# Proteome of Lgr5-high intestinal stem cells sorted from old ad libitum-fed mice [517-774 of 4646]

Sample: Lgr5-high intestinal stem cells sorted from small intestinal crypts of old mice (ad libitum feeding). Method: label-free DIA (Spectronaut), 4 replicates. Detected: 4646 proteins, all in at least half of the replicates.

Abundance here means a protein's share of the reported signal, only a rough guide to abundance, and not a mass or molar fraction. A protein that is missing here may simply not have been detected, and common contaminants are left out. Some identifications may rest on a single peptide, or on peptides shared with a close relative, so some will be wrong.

Suclg1 (Succinate--CoA ligase [ADP/GDP-forming] subunit alpha, mitochondrial): 0.033%; H2ac21 (Histone H2A type 2-B): 0.033%; Kpnb1 (Importin subunit beta-1): 0.033%; Pck2 (Phosphoenolpyruvate carboxykinase [GTP], mitochondrial): 0.033%; Hmga1 (High mobility group protein HMG-I/HMG-Y): 0.033%; Cyb5a (Cytochrome b5): 0.033%; Idh3g (Isocitrate dehydrogenase [NAD] subunit gamma 1, mitochondrial): 0.033%; Chdh (Choline dehydrogenase, mitochondrial): 0.033%; Ybx1 (Y-box-binding protein 1): 0.033%; Snrpa (U1 small nuclear ribonucleoprotein A): 0.033%; Fuca2 (Plasma alpha-L-fucosidase): 0.033%; Nek10 (Serine/threonine-protein kinase Nek10): 0.033%; Slc3a2 (Amino acid transporter heavy chain SLC3A2): 0.033%.
Uqcrq (Cytochrome b-c1 complex subunit 8): 0.032%; Isyna1 (Inositol-3-phosphate synthase 1): 0.032%; Rab5a (Ras-related protein Rab-5A): 0.032%; Snrpd1 (Small nuclear ribonucleoprotein Sm D1): 0.032%; Banf1 (Barrier-to-autointegration factor): 0.032%; Psmb6 (Proteasome subunit beta type-6): 0.032%; Snd1 (Staphylococcal nuclease domain-containing protein 1): 0.032%; Ube2v1 (Ubiquitin-conjugating enzyme E2 variant 1): 0.032%; Prpf19 (Pre-mRNA-processing factor 19): 0.032%; Tlr13 (Toll-like receptor 13): 0.032%; Acadvl (Very long-chain specific acyl-CoA dehydrogenase, mitochondrial): 0.032%; Lman1 (Protein ERGIC-53): 0.032%; Lbr (Delta(14)-sterol reductase LBR): 0.032%.
Mcm5 (DNA replication licensing factor MCM5): 0.032%; Mapk1 (Mitogen-activated protein kinase 1): 0.032%; Etf1 (Eukaryotic peptide chain release factor subunit 1): 0.032%; Hsd17b4 (Peroxisomal multifunctional enzyme type 2): 0.032%; Lad1 (Ladinin-1): 0.032%; Prkag1 (5'-AMP-activated protein kinase subunit gamma-1): 0.032%; Gpa33 (Cell surface A33 antigen): 0.031%; Rap1a (Ras-related protein Rap-1A): 0.031%; Khdrbs1 (KH domain-containing, RNA-binding, signal transduction-associated protein 1): 0.031%; Cth (Cystathionine gamma-lyase): 0.031%; Dars1 (Aspartate--tRNA ligase, cytoplasmic): 0.031%; Spr (Sepiapterin reductase): 0.031%; Lap3 (Cytosol aminopeptidase): 0.031%.
Acaa1a (3-ketoacyl-CoA thiolase A, peroxisomal): 0.031%; Tkfc (Triokinase/FMN cyclase): 0.031%; Ruvbl2 (RuvB-like 2): 0.031%; Txnl1 (Thioredoxin-like protein 1): 0.031%; Cryl1 (Lambda-crystallin homolog): 0.031%; Sptbn1 (Spectrin beta chain, non-erythrocytic 1): 0.031%; Usp5 (Ubiquitin carboxyl-terminal hydrolase 5): 0.031%; Gars1 (Glycine--tRNA ligase): 0.031%; Ruvbl1 (RuvB-like 1): 0.031%; Aprt (Adenine phosphoribosyltransferase): 0.031%; Myh14 (Myosin-14): 0.031%; Mcm2 (DNA replication licensing factor MCM2): 0.031%; Fubp1 (Far upstream element-binding protein 1): 0.031%.
Ptpa (Serine/threonine-protein phosphatase 2A activator): 0.03%; Ces2e (Pyrethroid hydrolase Ces2e): 0.03%; Ces1d (Carboxylesterase 1D): 0.03%; Vapa (Vesicle-associated membrane protein-associated protein A): 0.03%; Api5 (Apoptosis inhibitor 5): 0.03%; Nasp (Nuclear autoantigenic sperm protein): 0.03%; Eif3f (Eukaryotic translation initiation factor 3 subunit F): 0.03%; Ilf2 (Interleukin enhancer-binding factor 2): 0.03%; Eif3b (Eukaryotic translation initiation factor 3 subunit B): 0.03%; Pdcd4 (Programmed cell death protein 4): 0.03%; Ppid (Peptidyl-prolyl cis-trans isomerase D): 0.03%; Dynll2 (Dynein light chain 2, cytoplasmic): 0.03%; Erap1 (Endoplasmic reticulum aminopeptidase 1): 0.03%.
Uqcrh (Cytochrome b-c1 complex subunit 6, mitochondrial): 0.03%; Ak3 (GTP:AMP phosphotransferase AK3, mitochondrial): 0.03%; Gcc2 (GRIP and coiled-coil domain-containing protein 2): 0.03%; Gpx2 (Glutathione peroxidase 2): 0.029%; Sucla2 (Succinate--CoA ligase [ADP-forming] subunit beta, mitochondrial): 0.029%; Nt5c (5'(3')-deoxyribonucleotidase, cytosolic type): 0.029%; Tomm22 (Mitochondrial import receptor subunit TOM22 homolog): 0.029%; Atp5mj (ATP synthase F(0) complex subunit j, mitochondrial): 0.029%; Ndufb10 (NADH dehydrogenase [ubiquinone] 1 beta subcomplex subunit 10): 0.029%; Dlst (Dihydrolipoyllysine-residue succinyltransferase component of 2-oxoglutarate dehydrogenase complex, mitochondrial): 0.029%; Ech1 (Delta(3,5)-Delta(2,4)-dienoyl-CoA isomerase, mitochondrial): 0.029%; Rnpep (Aminopeptidase B): 0.029%; Eci1 (Enoyl-CoA delta isomerase 1, mitochondrial): 0.029%.
Mcm7 (DNA replication licensing factor MCM7): 0.029%; Acot7 (Cytosolic acyl coenzyme A thioester hydrolase): 0.029%; Usp14 (Ubiquitin carboxyl-terminal hydrolase 14): 0.029%; Nop56 (Nucleolar protein 56): 0.029%; Prpf8 (Pre-mRNA-processing-splicing factor 8): 0.029%; Ssrp1 (FACT complex subunit SSRP1): 0.029%; Eif3l (Eukaryotic translation initiation factor 3 subunit L): 0.029%; Echs1 (Enoyl-CoA hydratase, mitochondrial): 0.029%; Ndufv1 (NADH dehydrogenase [ubiquinone] flavoprotein 1, mitochondrial): 0.029%; Acadm (Medium-chain specific acyl-CoA dehydrogenase, mitochondrial): 0.029%; Sub1 (Activated RNA polymerase II transcriptional coactivator p15): 0.029%; Pmm2 (Phosphomannomutase 2): 0.029%; Galk1 (Galactokinase): 0.029%.
Psmb2 (Proteasome subunit beta type-2): 0.029%; Sf3b1 (Splicing factor 3B subunit 1): 0.028%; Erp29 (Endoplasmic reticulum resident protein 29): 0.028%; Rpl39 (Large ribosomal subunit protein eL39): 0.028%; Lmnb2 (Lamin-B2): 0.028%; Cept1 (Choline/ethanolaminephosphotransferase 1): 0.028%; Eif4g1 (Eukaryotic translation initiation factor 4 gamma 1): 0.028%; H3c2 (Histone H3.2): 0.028%; Prep (Prolyl endopeptidase): 0.028%; Hprt1 (Hypoxanthine-guanine phosphoribosyltransferase): 0.028%; Copa (Coatomer subunit alpha): 0.028%; Hdlbp (Vigilin): 0.028%; Tecr (Very-long-chain enoyl-CoA reductase): 0.028%.
Kars1 (Lysine--tRNA ligase): 0.028%; Erlin2 (Erlin-2): 0.028%; Pdhb (Pyruvate dehydrogenase E1 component subunit beta, mitochondrial): 0.028%; Slc25a11 (Mitochondrial 2-oxoglutarate/malate carrier protein): 0.028%; Bub3 (Mitotic checkpoint protein BUB3): 0.028%; Pls1 (Plastin-1): 0.028%; Hmgcs2 (Hydroxymethylglutaryl-CoA synthase, mitochondrial): 0.028%; Stt3b (Dolichyl-diphosphooligosaccharide--protein glycosyltransferase subunit STT3B): 0.028%; Pcbd1 (Pterin-4-alpha-carbinolamine dehydratase): 0.027%; Alyref (THO complex subunit 4): 0.027%; Uqcr11 (Cytochrome b-c1 complex subunit 10): 0.027%; Iqgap1 (Ras GTPase-activating-like protein IQGAP1): 0.027%; Twf1 (Twinfilin-1): 0.027%.
Dbi (Acyl-CoA-binding protein): 0.027%; Gpt (Alanine aminotransferase 1): 0.027%; Immt (MICOS complex subunit Mic60): 0.027%; Erp44 (Endoplasmic reticulum resident protein 44): 0.027%; Gpi (Glucose-6-phosphate isomerase): 0.027%; Ndufa8 (NADH dehydrogenase [ubiquinone] 1 alpha subcomplex subunit 8): 0.027%; Gtf2a1 (Transcription initiation factor IIA subunit 1): 0.027%; Ddx6 (Probable ATP-dependent RNA helicase DDX6): 0.027%; Rab8a (Ras-related protein Rab-8A): 0.027%; Top2a (DNA topoisomerase 2-alpha): 0.027%; Psmc2 (26S proteasome regulatory subunit 7): 0.027%; Cbx3 (Chromobox protein homolog 3): 0.027%; Slc25a1 (Tricarboxylate transport protein, mitochondrial): 0.027%.
Ndufb9 (NADH dehydrogenase [ubiquinone] 1 beta subcomplex subunit 9): 0.027%; Rhoa (Transforming protein RhoA): 0.027%; Eif3d (Eukaryotic translation initiation factor 3 subunit D): 0.027%; Ppp2r1a (Serine/threonine-protein phosphatase 2A 65 kDa regulatory subunit A alpha isoform): 0.027%; Timm13 (Mitochondrial import inner membrane translocase subunit Tim13): 0.027%; Sptan1 (Spectrin alpha chain, non-erythrocytic 1): 0.027%; Rtcb (RNA-splicing ligase RtcB homolog): 0.027%; Dclk1 (Serine/threonine-protein kinase DCLK1): 0.026%; Arpc1b (Actin-related protein 2/3 complex subunit 1B): 0.026%; Hnrnpa0 (Heterogeneous nuclear ribonucleoprotein A0): 0.026%; Rpl36a (Large ribosomal subunit protein eL42): 0.026%; Psmb8 (Proteasome subunit beta type-8): 0.026%; Mapk13 (Mitogen-activated protein kinase 13): 0.026%.
Adk (Adenosine kinase): 0.026%; Ahsa1 (Activator of 90 kDa heat shock protein ATPase homolog 1): 0.026%; Tpt1 (Translationally-controlled tumor protein): 0.026%; Capzb (F-actin-capping protein subunit beta): 0.026%; Dazap1 (DAZ-associated protein 1): 0.026%; Ociad2 (OCIA domain-containing protein 2): 0.026%; Pygb (Glycogen phosphorylase, brain form): 0.026%; Psmd11 (26S proteasome non-ATPase regulatory subunit 11): 0.026%; Gstt2 (Glutathione S-transferase theta-2): 0.026%; Jup (Junction plakoglobin): 0.026%; Mybbp1a (Myb-binding protein 1A): 0.026%; Impa1 (Inositol monophosphatase 1): 0.026%; Muc2 (Mucin-2): 0.026%.
Rad23b (UV excision repair protein RAD23 homolog B): 0.026%; Nedd8 (Ubiquitin-like protein NEDD8): 0.026%; Txndc17 (Thioredoxin domain-containing protein 17): 0.025%; Gfus (GDP-L-fucose synthase): 0.025%; Ahcyl2 (Putative adenosylhomocysteinase 3): 0.025%; Eprs1 (Bifunctional glutamate/proline--tRNA ligase): 0.025%; Ddt (D-dopachrome decarboxylase): 0.025%; Snrnp70 (U1 small nuclear ribonucleoprotein 70 kDa): 0.025%; Hsd17b12 (Very-long-chain 3-oxoacyl-CoA reductase): 0.025%; Mgst1 (Microsomal glutathione S-transferase 1): 0.025%; Ebp (3-beta-hydroxysteroid-Delta(8),Delta(7)-isomerase): 0.025%; Lypla1 (Acyl-protein thioesterase 1): 0.025%; Ssr4 (Translocon-associated protein subunit delta): 0.025%.
Mtatp8 (ATP synthase F(0) complex subunit 8): 0.025%; Sars1 (Serine--tRNA ligase, cytoplasmic): 0.025%; Qdpr (Dihydropteridine reductase): 0.025%; Pck1 (Phosphoenolpyruvate carboxykinase, cytosolic [GTP]): 0.025%; Phgdh (D-3-phosphoglycerate dehydrogenase): 0.025%; Ndufb4 (NADH dehydrogenase [ubiquinone] 1 beta subcomplex subunit 4): 0.025%; Cdc42 (Cell division control protein 42 homolog): 0.025%; Txnrd1 (Thioredoxin reductase 1, cytoplasmic): 0.025%; Ndufs4 (NADH dehydrogenase [ubiquinone] iron-sulfur protein 4, mitochondrial): 0.025%; Hdac1 (Histone deacetylase 1): 0.025%; Stard10 (START domain-containing protein 10): 0.025%; Rab7a (Ras-related protein Rab-7a): 0.025%; Dkc1 (H/ACA ribonucleoprotein complex subunit DKC1): 0.025%.
Actl6a (Actin-like protein 6A): 0.025%; Psme2 (Proteasome activator complex subunit 2): 0.025%; Srrm2 (Serine/arginine repetitive matrix protein 2): 0.025%; Mogs (Mannosyl-oligosaccharide glucosidase): 0.025%; Cldn3 (Claudin-3): 0.024%; Glod4 (Glyoxalase domain-containing protein 4): 0.024%; Fkbp3 (Peptidyl-prolyl cis-trans isomerase FKBP3): 0.024%; Dsp (Desmoplakin): 0.024%; Nars1 (Asparagine--tRNA ligase, cytoplasmic): 0.024%; Tars1 (Threonine--tRNA ligase 1, cytoplasmic): 0.024%; Nipsnap1 (Protein NipSnap homolog 1): 0.024%; Arcn1 (Coatomer subunit delta): 0.024%; Galm (Galactose mutarotase): 0.024%.
Eif6 (Eukaryotic translation initiation factor 6): 0.024%; Nsfl1c (NSFL1 cofactor p47): 0.024%; Rps15 (Small ribosomal subunit protein uS19): 0.024%; Sfxn1 (Sideroflexin-1): 0.024%; Mcm4 (DNA replication licensing factor MCM4): 0.024%; Thrap3 (Thyroid hormone receptor-associated protein 3): 0.024%; Mrpl12 (Large ribosomal subunit protein bL12m): 0.024%; Rbbp4 (Histone-binding protein RBBP4): 0.024%; Rpl36 (Large ribosomal subunit protein eL36): 0.024%; Supt16h (FACT complex subunit SPT16): 0.024%; Ddb1 (DNA damage-binding protein 1): 0.024%; Gsr (Glutathione reductase, mitochondrial): 0.024%; Ctsz (Cathepsin Z): 0.024%.
Atp2a2 (Sarcoplasmic/endoplasmic reticulum calcium ATPase 2): 0.024%; Dhfr (Dihydrofolate reductase): 0.024%; Ndufv2 (NADH dehydrogenase [ubiquinone] flavoprotein 2, mitochondrial): 0.024%; Aco1 (Cytoplasmic aconitate hydratase): 0.024%; Serpinb6 (Serpin B6): 0.024%; Gpd2 (Glycerol-3-phosphate dehydrogenase, mitochondrial): 0.024%; Ndufb7 (NADH dehydrogenase [ubiquinone] 1 beta subcomplex subunit 7): 0.024%; Selenbp1 (Methanethiol oxidase): 0.023%; Serpina1a/Serpina1c (Alpha-1-antitrypsin 1-1): 0.023%; H2-DMa (Class II histocompatibility antigen, M alpha chain): 0.023%; Pdha1 (Pyruvate dehydrogenase E1 component subunit alpha, somatic form, mitochondrial): 0.023%; Sypl1 (Synaptophysin-like protein 1): 0.023%; Rars1 (Arginine--tRNA ligase, cytoplasmic): 0.023%.
Hars1 (Histidine--tRNA ligase, cytoplasmic): 0.023%; Arpc2 (Actin-related protein 2/3 complex subunit 2): 0.023%; Pigr (Polymeric immunoglobulin receptor): 0.023%; Glrx3 (Glutaredoxin-3): 0.023%; Lonp1 (Lon protease homolog, mitochondrial): 0.023%; Psmd4 (26S proteasome non-ATPase regulatory subunit 4): 0.023%; Rbm8a (RNA-binding protein 8A): 0.023%; Sar1b (Small COPII coat GTPase SAR1B): 0.023%; Psmb10 (Proteasome subunit beta type-10): 0.023%; U2surp (U2 snRNP-associated SURP motif-containing protein): 0.023%; Snrpa1 (U2 small nuclear ribonucleoprotein A'): 0.023%; Eif4b (Eukaryotic translation initiation factor 4B): 0.023%; Ipo5 (Importin-5): 0.023%.
Eif2s2 (Eukaryotic translation initiation factor 2 subunit 2): 0.023%; Dync1h1 (Cytoplasmic dynein 1 heavy chain 1): 0.023%; Puf60 (Poly(U)-binding-splicing factor PUF60): 0.023%; Dek (Protein DEK): 0.023%; Acly (ATP-citrate synthase): 0.023%; Ftl1 (Ferritin light chain 1): 0.023%; Eif3i (Eukaryotic translation initiation factor 3 subunit I): 0.023%; Dlat (Dihydrolipoyllysine-residue acetyltransferase component of pyruvate dehydrogenase complex, mitochondrial): 0.023%; Aars1 (Alanine--tRNA ligase, cytoplasmic): 0.023%; Myo6 (Unconventional myosin-VI): 0.023%; Iars1 (Isoleucine--tRNA ligase, cytoplasmic): 0.022%; Mat2b (Methionine adenosyltransferase 2 subunit beta): 0.022%; Fasn (Fatty acid synthase): 0.022%.
Farsb (Phenylalanine--tRNA ligase beta subunit): 0.022%; Ndufa6 (NADH dehydrogenase [ubiquinone] 1 alpha subcomplex subunit 6): 0.022%; Acsl1 (Long-chain-fatty-acid--CoA ligase 1): 0.022%; Rcc1 (Regulator of chromosome condensation): 0.022%; Rbm39 (RNA-binding protein 39): 0.022%; Eif3g (Eukaryotic translation initiation factor 3 subunit G): 0.022%; Hp1bp3 (Heterochromatin protein 1-binding protein 3): 0.022%; Mat2a (S-adenosylmethionine synthase isoform type-2): 0.022%; Psmc3 (26S proteasome regulatory subunit 6A): 0.022%; Aldh3a2 (Aldehyde dehydrogenase family 3 member A2): 0.022%; Pabpn1 (Polyadenylate-binding protein 2): 0.022%.